== XP_017284811.1, hemoglobin subunit beta-like in Kryptolebias marmoratus ==

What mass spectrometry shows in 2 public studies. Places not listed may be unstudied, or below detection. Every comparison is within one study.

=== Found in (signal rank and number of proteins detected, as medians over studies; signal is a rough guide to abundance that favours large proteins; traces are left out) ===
- gonad  #33 of 370 (1 study)
- liver  #78 of 800 (1 study)
- brain  #79 of 810 (1 study)
- forebrain  #280 of 1200 (1 study)